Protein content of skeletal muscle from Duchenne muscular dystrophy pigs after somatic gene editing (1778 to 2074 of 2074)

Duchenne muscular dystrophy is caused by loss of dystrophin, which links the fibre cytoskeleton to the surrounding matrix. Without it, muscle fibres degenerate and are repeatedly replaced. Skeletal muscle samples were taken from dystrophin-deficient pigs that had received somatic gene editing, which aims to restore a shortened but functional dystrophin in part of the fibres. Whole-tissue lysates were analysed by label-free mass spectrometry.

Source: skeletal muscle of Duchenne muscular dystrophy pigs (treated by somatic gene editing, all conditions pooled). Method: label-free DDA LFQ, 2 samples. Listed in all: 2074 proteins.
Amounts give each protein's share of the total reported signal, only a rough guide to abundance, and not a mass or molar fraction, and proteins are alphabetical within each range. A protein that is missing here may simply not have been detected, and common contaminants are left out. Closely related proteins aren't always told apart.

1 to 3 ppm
Aminopeptidase N (ANPEP); ADP-ribosylation factor 6 (ARF6); Rho guanine nucleotide exchange factor 2 (ARHGEF2); V-type proton ATPase subunit H (ATP6V1H); BH3-interacting domain death agonist (BID); Caspase-3 (CASP3); CD59 glycoprotein (CD59); Dolichyl-diphosphooligosaccharide--protein glycosyltransferase subunit DAD1 (DAD1); Bifunctional epoxide hydrolase 2 (EPHX2); Lysosomal acid glucosylceramidase (GBA1); Integrin beta-2 (ITGB2); FAS-associated death domain protein (NP_001026967.1); AP-3 complex subunit beta-1 (NP_001092055.1); H/ACA ribonucleoprotein complex subunit 4 (NP_001136140.1); copine-1 (NP_001137175.1); Na(+)/H(+) exchange regulatory cofactor NHE-RF1 (NP_001137196.1); dynein light chain Tctex-type 1 (NP_001138857.1); phosphoenolpyruvate carboxykinase (NP_001155225.1); sialic acid synthase (NP_001172068.1); U1 small nuclear ribonucleoprotein C (NP_001177132.1); plasminogen receptor (KT) (NP_001177146.1); tubulin-folding cofactor B (NP_001192332.1); valacyclovir hydrolase precursor (NP_001230414.1); serine/threonine-protein phosphatase CPPED1 (NP_001230510.1); phospholysine phosphohistidine inorganic pyrophosphate phosphatase (NP_001230537.1).
lysosomal protective protein precursor (NP_001230558.1); heat shock protein 75 kDa, mitochondrial (NP_001230874.1); nuclear receptor-binding protein (NP_001231168.1); NADP-dependent malic enzyme, mitochondrial (NP_001231187.1); cation-independent mannose-6-phosphate receptor precursor (NP_001231402.1); mannose-1-phosphate guanyltransferase beta (NP_001231470.1); dual specificity mitogen-activated protein kinase kinase 2 (NP_001231479.1); vesicle-fusing ATPase (NP_001231489.1); C-Myc-binding protein (NP_001231846.1); replication protein A 32 kDa subunit (NP_001231871.1); pre-mRNA-splicing factor ATP-dependent RNA helicase DHX15 (NP_001239141.1); peptidyl-prolyl cis-trans isomerase FKBP9 precursor (NP_001239161.1); tubulin-specific chaperone C (NP_001245336.1); proliferating cell nuclear antigen (NP_001278854.1); interferon-induced protein with tetratricopeptide repeats 5 (NP_001302501.1); glutathione S-transferase kappa 1 (NP_001302503.1); mitochondrial import receptor subunit TOM40 homolog (NP_001302677.1); geranylgeranyl transferase type-2 subunit beta (NP_001335224.1); Lysozyme C-2 (P12068); Propionyl-CoA carboxylase alpha chain, mitochondrial (PCCA); Membrane-associated progesterone receptor component 1 (PGRMC1); 5'-AMP-activated protein kinase subunit gamma-1 (PRKAG1); 5'-AMP-activated protein kinase subunit gamma-3 (PRKAG3); E3 ubiquitin-protein ligase RNF114 (RNF114); Rho-associated protein kinase 2 (ROCK2).
Succinate dehydrogenase [ubiquinone] cytochrome b small subunit, mitochondrial (SDHD); Transcription factor A, mitochondrial (TFAM); U2 small nuclear ribonucleoprotein A (XP_001925384.4); glutamate--cysteine ligase regulatory subunit (XP_001926413.2); developmentally-regulated GTP-binding protein 1 (XP_001927288.1); 5-nucleotidase domain-containing protein 1 (XP_001928235.1); protein Dr1 (XP_001928514.1); activator of 90 kDa heat shock protein ATPase homolog 1 (XP_001928925.1); dual specificity phosphatase DUPD1 (XP_001929068.2); cytosolic purine 5-nucleotidase (XP_001929313.3); AH receptor-interacting protein isoform X1 (XP_003122504.1); ADP-ribosylation factor-like protein 2 isoform X2 (XP_003122597.4); spondin-1 (XP_003123014.4); lysosomal alpha-mannosidase isoform X2 (XP_003123362.2); sequestosome-1 isoform X1 (XP_003123687.4); SET and MYND domain-containing protein 5 (XP_003125060.1); hydroxyacid-oxoacid transhydrogenase, mitochondrial (XP_003125651.1); peptidyl-prolyl cis-trans isomerase FKBP11 (XP_003126145.1); V-type proton ATPase subunit d 1 (XP_003126994.1); serine/threonine-protein phosphatase 5 (XP_003127282.4); SUMO-activating enzyme subunit 1 isoform X1 (XP_003127291.1); poly(ADP-ribose) glycohydrolase ARH3 (XP_003127836.1); cell growth-regulating nucleolar protein (XP_003128900.1); protein NOXP20 (XP_003128969.2); glucosamine-6-phosphate isomerase 2 isoform X1 (XP_003128997.3).
cullin-4A (XP_003131149.1); 116 kDa U5 small nuclear ribonucleoprotein component (XP_003131380.1); acyl-CoA synthetase family member 2, mitochondrial isoform X1 (XP_003131621.3); fragile X mental retardation syndrome-related protein 2 (XP_003132022.3); ubiquitin-like modifier-activating enzyme 5 (XP_003132469.4); nudC domain-containing protein 2 (XP_003134131.1); FACT complex subunit SSRP1 isoform X2 (XP_003353912.1); grpE protein homolog 1, mitochondrial (XP_003356895.2); myeloid leukemia factor 1 (XP_003358689.3); transmembrane emp24 domain-containing protein 2 (XP_003359136.2); CD44 antigen isoform X9 (XP_003480758.1); signal recognition particle 19 kDa protein isoform X1 (XP_003480936.1); CB1 cannabinoid receptor-interacting protein 1 (XP_003481247.1); AP-1 complex subunit gamma-1 isoform X2 (XP_003481845.1); splicing factor 3A subunit 1 (XP_003483500.1); dnaJ homolog subfamily B member 11 isoform X1 (XP_005652418.1); signal recognition particle subunit SRP68 (XP_005653924.2); prostacyclin synthase isoform X2 (XP_005654305.1); protein LYRIC isoform X2 (XP_005655405.1); diphthine methyl ester synthase isoform X1 (XP_005655518.1); hydroxymethylglutaryl-CoA lyase, mitochondrial isoform X5 (XP_005656110.2); histone-lysine N-methyltransferase SETD7 isoform X3 (XP_005656590.2); N-alpha-acetyltransferase 15, NatA auxiliary subunit isoform X2 (XP_005656593.2); H/ACA ribonucleoprotein complex subunit 1 (XP_005656602.1); protein PBDC1 isoform X1 (XP_005657895.2).
eukaryotic translation initiation factor 2 subunit 3 isoform X2 (XP_005658004.1); tropomyosin beta chain isoform X3 (XP_005660265.1); apoptosis inhibitor 5 isoform X2 (XP_005661041.1); DAZ-associated protein 1 isoform X2 (XP_005661445.1); protein ABHD11 isoform X1 (XP_005662039.1); CD5 antigen-like isoform X1 (XP_005663294.1); twinfilin-1 (XP_005664212.1); methionine aminopeptidase 2 isoform X2 (XP_005664304.1); acidic amino acid decarboxylase GADL1 isoform X2 (XP_005669383.3); translin isoform X1 (XP_005671695.2); histone-binding protein RBBP7 isoform X4 (XP_005673516.1); dolichyl-diphosphooligosaccharide--protein glycosyltransferase subunit STT3A isoform X1 (XP_013834996.1); serum paraoxonase/arylesterase 2 isoform X1 (XP_013835161.1); chromobox protein homolog 1 isoform X2 (XP_013835446.1); tRNA (cytosine(34)-C(5))-methyltransferase isoform X4 (XP_013838238.2); transport and Golgi organization protein 2 homolog isoform X3 (XP_013838663.1); nucleolysin TIAR isoform X5 (XP_013839259.1); ras-related GTP-binding protein D isoform X1 (XP_013848134.1); N-acetylgalactosamine kinase isoform X4 (XP_013848481.2); hemicentin-2 (XP_013849388.2); protein FAM180B isoform X2 (XP_013849786.1); inhibitor of nuclear factor kappa-B kinase-interacting protein isoform X1 (XP_013853501.1); MAP7 domain-containing protein 1 isoform X6 (XP_013854609.1); protein phosphatase 1A isoform X1 (XP_020918007.1); nucleoprotein TPR isoform X1 (XP_020919475.1).
CUGBP Elav-like family member 2 isoform X11 (XP_020919913.1); signal transducing adapter molecule 1 (XP_020920472.1); selenide, water dikinase 1 (XP_020920520.1); cullin-2 (XP_020920642.1); protein-lysine N-methyltransferase N6AMT2 (XP_020921094.1); transmembrane 9 superfamily member 2 (XP_020921513.1); adapter molecule crk isoform X1 (XP_020921697.1); COP9 signalosome complex subunit 1 isoform X1 (XP_020922048.1); ethanolamine-phosphate cytidylyltransferase isoform X2 (XP_020922088.1); 2,3-cyclic-nucleotide 3-phosphodiesterase isoform X2 (XP_020922651.1); phosphatidylinositol transfer protein alpha isoform isoform X3 (XP_020923221.1); rabankyrin-5 isoform X2 (XP_020923353.1); TOM1-like protein 2 isoform X10 (XP_020923674.1); dehydrogenase/reductase SDR family member 7B isoform X2 (XP_020923708.1); glycogen synthase kinase-3 beta isoform X4 (XP_020923846.1); FYVE and coiled-coil domain-containing protein 1 isoform X2 (XP_020923858.1); niban-like protein 1 isoform X2 (XP_020924913.1); dynamin-1 isoform X11 (XP_020925240.1); eukaryotic translation initiation factor 2A isoform X1 (XP_020925259.1); dynamin-like 120 kDa protein, mitochondrial isoform X4 (XP_020925725.1); mycophenolic acid acyl-glucuronide esterase, mitochondrial isoform X2 (XP_020926052.1); F-box-like/WD repeat-containing protein TBL1XR1 isoform X2 (XP_020926870.1); mitogen-activated protein kinase 1 isoform X1 (XP_020927581.1); utrophin isoform X11 (XP_020927969.1); methylmalonyl-CoA epimerase, mitochondrial isoform X1 (XP_020928261.1).
sideroflexin-3 (XP_020928338.1); CAP-Gly domain-containing linker protein 1 isoform X13 (XP_020928637.1); protein phosphatase 1F isoform X2 (XP_020928946.1); tyrosine-protein phosphatase non-receptor type 11 isoform X4 (XP_020929222.1); unconventional myosin-XVIIIb (XP_020929341.1); insulin-degrading enzyme isoform X4 (XP_020929662.1); tubulin-specific chaperone E isoform X1 (XP_020930054.1); erlin-2 isoform X2 (XP_020930230.1); alkyldihydroxyacetonephosphate synthase, peroxisomal isoform X3 (XP_020930788.1); CLIP-associating protein 1 isoform X29 (XP_020930836.1); cytoplasmic FMR1-interacting protein 1 (XP_020931266.1); cullin-3 isoform X1 (XP_020931395.1); arf-GAP domain and FG repeat-containing protein 1 isoform X12 (XP_020931531.1); deoxynucleoside triphosphate triphosphohydrolase SAMHD1 isoform X1 (XP_020932880.1); sorting nexin-5 isoform X1 (XP_020933989.1); single-stranded DNA-binding protein, mitochondrial isoform X3 (XP_020934259.1); ras-related protein Ral-A isoform X1 (XP_020934878.1); lys-63-specific deubiquitinase BRCC36 isoform X3 (XP_020935133.1); spermine synthase (XP_020935312.1); glycogenin-2 isoform X3 (XP_020935426.1); calpain-6 (XP_020935754.1); collagen alpha-3(V) chain isoform X2 (XP_020937097.1); serine/threonine-protein phosphatase 2A 56 kDa regulatory subunit gamma isoform isoform X4 (XP_020937265.1); protein S100-B (XP_020938149.1); cysteine--tRNA ligase, cytoplasmic isoform X2 (XP_020938291.1).
oxysterol-binding protein 1 (XP_020938654.1); catenin delta-1 isoform X13 (XP_020938684.1); regulator of nonsense transcripts 1 isoform X4 (XP_020939130.1); complement C5a anaphylatoxin isoform X1 (XP_020939216.1); scaffold attachment factor B1 isoform X2 (XP_020939683.1); AP-3 complex subunit delta-1 isoform X2 (XP_020939856.1); fibrillin-2 (XP_020940379.1); endoplasmic reticulum aminopeptidase 1 (XP_020941055.1); ubiquitin carboxyl-terminal hydrolase 7 isoform X1 (XP_020941234.1); phosphoserine phosphatase isoform X1 (XP_020941291.1); U5 small nuclear ribonucleoprotein 200 kDa helicase isoform X2 (XP_020942758.1); cytochrome c oxidase subunit 7A-related protein, mitochondrial isoform X5 (XP_020943239.1); UMP-CMP kinase 2, mitochondrial (XP_020943566.1); catenin alpha-2 isoform X4 (XP_020943861.1); cathepsin S (XP_020945552.1); AMP deaminase 2 isoform X4 (XP_020945727.1); epiplakin (XP_020946053.1); cleavage and polyadenylation specificity factor subunit 6 isoform X4 (XP_020946564.1); von Willebrand factor isoform X1 (XP_020946855.1); ADP-ribosylation factor-like protein 1 isoform X1 (XP_020946863.1); E3 ubiquitin-protein ligase RBX1 isoform X2 (XP_020947123.1); SUN domain-containing protein 2 isoform X1 (XP_020947137.1); chromobox protein homolog 5 (XP_020947403.1); serine hydroxymethyltransferase, mitochondrial (XP_020947486.1); protein phosphatase 1 regulatory subunit 12A (XP_020948470.1).
cysteine and glycine-rich protein 2 isoform X2 (XP_020948473.1); coenzyme Q-binding protein COQ10 homolog A, mitochondrial isoform X3 (XP_020948522.1); enoyl- (XP_020949000.1); nuclear pore complex protein Nup93 isoform X1 (XP_020949053.1); mitotic spindle-associated MMXD complex subunit MIP18 (XP_020949689.1); core-binding factor subunit beta isoform X6 (XP_020949717.1); nuclear pore glycoprotein p62 (XP_020950428.1); leucine-rich repeat-containing protein 47 (XP_020950890.1); E3 ubiquitin-protein ligase UBR4 (XP_020951123.1); protein 4.1 isoform X43 (XP_020951375.1); microtubule-actin cross-linking factor 1 (XP_020951642.1); epidermal growth factor receptor substrate 15 isoform X3 (XP_020952326.1); glycine cleavage system H protein, mitochondrial (XP_020952711.1); enoyl-CoA delta isomerase 2, mitochondrial isoform X1 (XP_020953529.1); prostaglandin reductase 3 isoform X1 (XP_020954789.1); transmembrane protein 33 isoform X1 (XP_020956015.1); OCIA domain-containing protein 1 isoform X3 (XP_020956858.1); multifunctional protein ADE2 (XP_020957034.1); ras GTPase-activating protein-binding protein 2 isoform X1 (XP_020957110.1); uncharacterized protein LOC102162205 (XP_020957388.1); guanine nucleotide-binding protein G(I)/G(S)/G(O) subunit gamma-2 (XP_020957559.1); isobutyryl-CoA dehydrogenase, mitochondrial isoform X3 (XP_020957795.1); porphobilinogen deaminase isoform X2 (XP_020957807.1); mitochondrial import inner membrane translocase subunit Tim9 (XP_020958330.1).

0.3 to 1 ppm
Large proline-rich protein BAG6 (BAG6); Protein canopy homolog 3 (CNPY3); Dynactin subunit 3 (DCTN3); insulin-like growth factor-binding protein 6 precursor (NP_001093660.1); serine/threonine-protein kinase 26 (NP_001137199.1); selenoprotein M precursor (NP_001155120.1); insulin-like growth factor-binding protein 7 precursor (NP_001157273.1); cytochrome c oxidase subunit VIa polypeptide 1 (NP_001177150.1); E3 UFM1-protein ligase 1 (NP_001230369.1); vesicle transport protein GOT1B (NP_001230429.1); polyadenylate-binding protein 2 (NP_001230477.1); NHL repeat-containing protein 2 (NP_001230490.1); sperm-associated antigen 7 (NP_001230850.1); tubulin-specific chaperone D (NP_001231034.1); ADP-ribosylation factor-like protein 6-interacting protein 1 (NP_001231142.1); dehydrogenase/reductase SDR family member 11 (NP_001231461.1); plasma kallikrein (NP_999239.1); 72 kDa type IV collagenase precursor (NP_999357.2); Bis(5'-nucleosyl)-tetraphosphatase [asymmetrical] (NUDT2); Propionyl-CoA carboxylase beta chain, mitochondrial (PCCB).
Phosphatidylinositol 5-phosphate 4-kinase type-2 alpha (PIP4K2A); acetyl-coenzyme A synthetase 2-like, mitochondrial isoform X2 (XP_001927148.3); RUN and FYVE domain-containing protein 1 isoform X2 (XP_003123690.1); splicing factor 3B subunit 6 (XP_003125412.1); enhancer of mRNA-decapping protein 4 (XP_003126974.2); procollagen-lysine,2-oxoglutarate 5-dioxygenase 1 (XP_003127625.1); splicing factor 3A subunit 3 (XP_003127843.1); MAP kinase-activated protein kinase 2 (XP_003130510.4); replication protein A 70 kDa DNA-binding subunit (XP_003131870.1); glia maturation factor gamma isoform X1 (XP_003133258.2); nuclear pore complex protein Nup155 (XP_003133941.2); vesicle-trafficking protein SEC22b (XP_003484266.1); protein MEMO1 isoform X1 (XP_005655304.1); fibronectin type III domain-containing protein 1 (XP_005659175.2); enoyl-CoA hydratase domain-containing protein 3, mitochondrial (XP_005668259.3); protein FAM114A2 (XP_013840358.2); sulfhydryl oxidase 1 (XP_013845109.2); endoplasmic reticulum aminopeptidase 2 isoform X1 (XP_013850452.2); histone deacetylase 1 (XP_013854570.2); sorbitol dehydrogenase isoform X1 (XP_020918345.1).
cullin-1 (XP_020919247.1); peroxisomal acyl-coenzyme A oxidase 1 isoform X1 (XP_020921674.1); synaptogyrin-2 (XP_020922213.1); nucleoredoxin (XP_020923187.1); filamin-B isoform X7 (XP_020924726.1); kynurenine--oxoglutarate transaminase 1 isoform X6 (XP_020925479.1); exportin-7 isoform X4 (XP_020929232.1); vacuolar protein sorting-associated protein 26A isoform X2 (XP_020929421.1); myoferlin isoform X5 (XP_020929515.1); la-related protein 1 (XP_020932367.1); programmed cell death protein 6 isoform X3 (XP_020932594.1); proteasomal ubiquitin receptor ADRM1 isoform X2 (XP_020933879.1); 55 kDa erythrocyte membrane protein isoform X2 (XP_020936185.1); 182 kDa tankyrase-1-binding protein (XP_020937678.1); nuclear factor 1 X-type isoform X9 (XP_020939372.1); ran-binding protein 3 isoform X14 (XP_020939678.1); treacle protein (XP_020940681.1); E3 ubiquitin-protein ligase KCMF1 (XP_020942962.1); peroxidasin homolog isoform X4 (XP_020943611.1); constitutive coactivator of PPAR-gamma-like protein 1 isoform X2 (XP_020943837.1).
syntenin-1 isoform X4 (XP_020944147.1); neurocalcin-delta isoform X1 (XP_020944243.1); coiled-coil-helix-coiled-coil-helix domain-containing protein 7 (XP_020945012.1); UDP-N-acetylhexosamine pyrophosphorylase isoform X3 (XP_020945161.1); dual specificity protein phosphatase 23 (XP_020945250.1); nicotinate phosphoribosyltransferase isoform X2 (XP_020946125.1); protein kinase C and casein kinase substrate in neurons protein 2 isoform X1 (XP_020947081.1); sulfide:quinone oxidoreductase, mitochondrial isoform X1 (XP_020947945.1); AFG3-like protein 2 (XP_020951683.1); eukaryotic translation initiation factor 4 gamma 3 isoform X35 (XP_020953337.1); thioredoxin-related transmembrane protein 1 isoform X2 (XP_020957466.1); stromal interaction molecule 1 isoform X12 (XP_020957613.1); cAMP-dependent protein kinase type II-beta regulatory subunit (XP_020958258.1).